## Proteome of Desulfobacula toluolica Tol2 cells grown anaerobically on 4-hydroxybenzoate

Desulfobacula toluolica Tol2 is a marine sulfate-reducing bacterium of the Desulfobacteraceae that completely oxidizes organic substrates to CO2 while reducing sulfate to sulfide. Here the cells were grown under strictly anoxic, sulfate-reducing conditions with the aromatic compound 4-hydroxybenzoate as the sole carbon and energy source. Anaerobic bacteria typically funnel such aromatics into benzoyl-CoA, whose ring is then reduced and cleaved. Proteins were extracted from whole cells in urea buffer, cleared of debris, digested with trypsin and identified by shotgun LC-MS/MS.

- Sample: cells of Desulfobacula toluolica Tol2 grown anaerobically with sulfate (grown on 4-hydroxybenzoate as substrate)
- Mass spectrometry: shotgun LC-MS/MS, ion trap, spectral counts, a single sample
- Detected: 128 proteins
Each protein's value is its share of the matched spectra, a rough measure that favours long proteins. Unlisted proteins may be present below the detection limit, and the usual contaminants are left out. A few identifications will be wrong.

Gene,Protein name,Abundance (%)
aprA,"AprA: adenylylsulfate reductase, alpha subunit",7.3
groL,Chaperonin GroEL,3
oah,6-oxocyclohex-1-ene-1-carbonyl-CoA hydratase,2.5
TOL2_C14170,DUF4214 domain-containing protein,2.4
fhs,Formate--tetrahydrofolate ligase,2.2
bamB1,BamB1: aldehyde:ferredoxin oxidoreductase,2.1
sat2,sulfate adenylyltransferase,2.1
dsrA,"DsrA: sulfite reductase, dissimilatory-type, subunit alpha",2
dsrB,"DsrB: sulfite reductase, dissimilatory-type, beta subunit",2
adk,Adenylate kinase,1.7
aor3,Aor3: aldehyde ferredoxin oxidoreductase,1.7
qmoB,"QmoB: predicted quinone interacting membrane bound oxidoreductase, subunit B",1.6
aor6,Aor6: tungsten-containing aldehyde:ferredoxin oxidoreductase,1.5
TOL2_C38230,Carboxyl transferase,1.5
metH,MetH: 5-methyltetrahydrofolate corrinoid/iron-sulfur protein methyltransferase,1.4
TOL2_C21810,Conserved uncharacterized protein,1.4
TOL2_C38220,Enoyl-CoA hydratase/isomerase related to dienoyl-CoA hydratase,1.3
hdlA7,"HdlA7: heterodisulfide reductase-like protein, iron-sulfur subunit",1.3
nifJ,Pyruvate:ferredoxin oxidoreductase,1.3
acdA5,AcdA5: acyl-CoA dehydrogenase,1.1
atpA,ATP synthase subunit alpha,1.1
metF4,Methylenetetrahydrofolate reductase,1.1
adh3,Adh3: iron-containing alcohol dehydrogenase,1.1
cdhE,"CdhE: CO dehydrogenase/acetyl-CoA synthase complex, gamma subunit",1
ppaC,inorganic diphosphatase,1
trpB,Tryptophan synthase beta chain,1
atpD,ATP synthase subunit beta,0.92
hdlA6,"HdlA6: heterodisulfide reductase-like protein, iron-sulfur subunit",0.92
tuf2,Elongation factor Tu,0.84
TOL2_C11420,propanoyl-CoA C-acyltransferase,0.84
atpG,ATP synthase gamma chain,0.77
eno,Enolase,0.77
bamE1,"BamE1: predicted heterodisulfide reductase, iron-sulfur subunit A",0.77
cdhA,Carbon monoxide dehydrogenase,0.69
pal,Pal: predicted phenylalanine ammonia-lyase,0.69
pycB,"PycB: pyruvate carboxylase, subunit B",0.69
padB1,"PadB1: phenylacetyl-CoA:acceptor oxidoreductase, subunit B",0.69
bamP,Electron transfer flavoprotein subunit alpha,0.61
degP,Probable periplasmic serine endoprotease DegP-like,0.61
gdhA3,Glutamate dehydrogenase,0.61
hbd,Hbd: 3-hydroxybutyryl-CoA dehyrogenase,0.61
had,Had: 6-hydroxycyclohex-1-ene-1-carboxyl-CoA dehydrogenase,0.61
folD,Bifunctional protein FolD,0.61
TOL2_C25690,Two component system response regulator,0.54
dctP8,DctP8: predicted TRAP dicarboxylate transporter periplasmic binding protein,0.54
cooS,Carbon monoxide dehydrogenase,0.54
TOL2_C18950,Conserved uncharacterized CCG domain protein,0.54
fusA2,Elongation factor G,0.54
TOL2_C04240,4Fe-4S ferredoxin,0.46
trxA,Thioredoxin,0.46
rnfC,RnfC: precicted electron transport complex protein RnfC,0.46
aroF3,AroF3: phospho-2-dehydro-3-deoxyheptonate aldolase,0.46
lon4,Lon protease,0.46
padG1,"PadG1: phenylglyoxylate:acceptor oxidoreductase, subunit G",0.46
fadF,FadF: predicted uncharacterized protein fadF,0.46
paaK,PaaK: putative phenylacetate-CoA ligase (Aerobic),0.46
fchA,FchA: methenyltetrahydrofolate cyclohydrolase,0.46
TOL2_C37570,Conserved uncharacterized protein,0.46
dnaK,Chaperone protein DnaK,0.46
cdhC,CO-methylating acetyl-CoA synthase,0.46
TOL2_C28060,"Uncharacterized protein, related to rhodanese",0.46
thlA,ThlA: acetyl-CoA acetyltransferase,0.46
thiC2,Phosphomethylpyrimidine synthase,0.46
qmoA,"QmoA: predicted quinone interacting membrane bound oxidoreductase, subunit A",0.46
tsf,Elongation factor Ts,0.46
ilvC,Ketol-acid reductoisomerase,0.38
TOL2_C25710,Methylene-tetrahydrofolate reductase C-terminal-like domain-containing protein,0.38
pyrH,PyrH: uridylate kinase (Uridine monophosphate kinase),0.38
flaB,Flagellin,0.38
TOL2_C12330,FMN-binding protein,0.38
bzdZ,BzdZ: predicted dehydrogenase,0.38
rbr,Rubrerythrin,0.38
TOL2_C39150,"Pyridoxamine 5?-phosphate oxidase-related protein, FMN-binding",0.38
metF5,Methylenetetrahydrofolate reductase,0.38
TOL2_C17370,Predicted flavodoxin/nitric oxide synthase,0.38
pckG,phosphoenolpyruvate carboxykinase (GTP),0.38
etfA3,"EtfA3: electron transfer flavoprotein, alpha subunit",0.38
aspC,Aminotransferase,0.38
katA,Catalase,0.38
TOL2_C37560,TonB-dependent receptor,0.31
rplE,Large ribosomal subunit protein uL5,0.31
TOL2_C42200,Methylenetetrahydrofolate reductase,0.31
aroF2,AroF2: predicted phospho-2-dehydro-3-deoxyheptonate aldolase,0.31
cdhD,"CdhD: CO dehydrogenase/acetyl-CoA synthase complex, delta subunit",0.31
TOL2_C24200,"Predicted coenzyme F420 hydrogenase/dehydrogenase, beta subunit",0.31
rpsF,Small ribosomal subunit protein bS6,0.31
groS,Co-chaperonin GroES,0.31
TOL2_C09450,Putative ABC-type Co2+ transport system periplasmic component-like protein,0.31
lysC,Aspartokinase,0.31
TOL2_C11430,"Conserved uncharacterized protein, DUF35",0.31
hbsA,"HbsA: hydroxybenzylsuccinate synthase, alpha subunit",0.31
padE1,"PadE1: phenylglyoxylate:acceptor oxidoreductase, subunit E",0.31
asrB1,"AsrB1: predicted anaerobic sulfite reductase, subunit B",0.31
dctP3,DctP3: TRAP dicarboxylate transporter periplasmic binding protein,0.31
TOL2_C16830,"Heat shock protein, Hsp 20 family",0.31
crt2,Crt2: 3-hydroxybutyryl-CoA dehydrogenase (Crotonase),0.31
dsrD,"DsrD: sulfite reductase, dissimilatory-type, delta subunit",0.23
argG,Argininosuccinate synthase,0.23
bamG,"BamG1: predicted NADH-quinone oxidoreductase, subunit E",0.23
TOL2_C17150,Predicted dinitrogenase iron-molybdenum cofactor biosynthesis protein,0.23
sucD2,"SucD2: succinyl-CoA ligase, alpha subunit",0.23
korC,"KorC: pyruvate/ketoisovalerate ferredoxin oxidoreductase, gamma subunit",0.23
atpF2,ATP synthase subunit b,0.23
padC1,"PadC1: phenylacetyl-CoA:acceptor oxidoreductase, subunit C",0.23
rplN,Large ribosomal subunit protein uL14,0.23
purL,Phosphoribosylformylglycinamidine synthase subunit PurL,0.23
dctP5,DctP5: TRAP dicarboxylate transporter periplasmic binding protein,0.23
fwdE2,"FwdE2: formlmethanofuran dehydrogenase, subunit E",0.23
talC,Probable transaldolase,0.23
metF3,Methylenetetrahydrofolate reductase,0.23
TOL2_C05230,Rhodanese-like protein,0.23
bamI,"BamI3: uncharacterized anaerobic dehydrogenase, 2Fe-2S and 4Fe-4S ferredoxin iron-sulfur protein",0.23
fdhH,nitrate reductase (cytochrome),0.23
frdA1,Fumarate reductase flavoprotein subunit,0.23
TOL2_C08620,"Predicted ABC-type molybdate/tungstate transporter, periplasmic substrate binding protein",0.23
rpsB,Small ribosomal subunit protein uS2,0.23
bamO,Electron transfer flavoprotein subunit beta,0.23
bamF1,"BamF1:coenzyme F420 non-reducing hydrogenase, delta subunit",0.23
TOL2_C18040,YCII-related domain-containing protein,0.23
acsA4,Acetate--CoA ligase,0.23
dsrK,"DsrK: predicted redox complex linked to DsrAB, iron-sulfur binding subunit",0.23
bamH1,"BamH1: NADH-quinone oxidoreductase, subunit F",0.23
TOL2_C02170,Conserved uncharacterized protein,0.23
rplD,Large ribosomal subunit protein uL4,0.23
dapL,LL-diaminopimelate aminotransferase,0.23
hdlA3,"HdlA3: heterodisulfide reductase-like protein, iron-sulfur subunit",0.23
rpoB,DNA-directed RNA polymerase subunit beta,0.23
hgdB,"HgdB: predicted 2-hydroxyglutaryl-CoA dehydratase, beta subunit",0.23

Enzymes of dissimilatory sulfate reduction dominate the top: APS reductase (AprA), sulfate adenylyltransferase, dissimilatory sulfite reductase (DsrA, DsrB) and QmoB. The anaerobic benzoyl-CoA pathway is also prominent, including BamB1 and the ring-processing enzymes Had and Oah, alongside Wood-Ljungdahl pathway proteins (formate–tetrahydrofolate ligase, methylenetetrahydrofolate reductase, CO dehydrogenase/acetyl-CoA synthase subunits) used for complete oxidation of acetyl-CoA. Values are each protein's share of the sample's total spectral counts, not absolute amounts. Abundance comes from spectral counts on an ion trap, so only the more abundant proteins are covered.